== TF – Beta-1 metal-binding globulin, Canis lupus [J9P430] ==

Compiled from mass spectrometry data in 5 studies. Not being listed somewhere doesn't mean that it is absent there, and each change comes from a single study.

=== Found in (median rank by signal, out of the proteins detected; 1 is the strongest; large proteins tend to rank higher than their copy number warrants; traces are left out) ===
• cerebrospinal fluid	rank 7 of 1000 (1 study)
• mammary tumor	rank 25 of 2000 (1 study)

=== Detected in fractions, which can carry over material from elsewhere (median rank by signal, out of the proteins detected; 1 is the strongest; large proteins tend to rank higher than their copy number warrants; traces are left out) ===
• cerebrospinal fluid, depleted of abundant proteins	rank 7 of 1100 (1 study)
• cerebrospinal fluid, extracellular vesicles	rank 10 of 1300 (1 study)
• cerebrospinal fluid, SEC fraction 5	rank 16 of 1200 (1 study)
• cerebrospinal fluid, SEC fraction 4	rank 45 of 1100 (1 study)
• proximal colon, mucus	rank 93 of 3200 (1 study)
• distal colon, mucus	rank 130 of 3600 (1 study)
• cecum, mucus	rank 110 of 2700 (1 study)
• duodenum, mucus	rank 170 of 3300 (1 study)
• blood serum, depleted of abundant proteins	rank 56 of 370 (1 study)
• ileum, mucus	rank 190 of 3100 (1 study)
• jejunum, mucus	rank 280 of 3500 (1 study)

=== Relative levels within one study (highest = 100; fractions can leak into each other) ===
• fractions of cerebrospinal fluid: whole 100, depleted of abundant proteins 65, extracellular vesicles 23, SEC fraction 5 17, down to SEC fraction 4 7

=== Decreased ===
• complicated babesiosis vs healthy [serum of domestic dogs]: 1.4× (n=14)

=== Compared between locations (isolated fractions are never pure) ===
• SEC fraction 3 (EV-enriched) vs intact CSF [pooled cerebrospinal fluid from dogs]: 4.1× lower (n=3)
• SEC fraction 3 vs SEC fraction 4 [pooled cerebrospinal fluid from dogs]: 2.3× higher (n=3)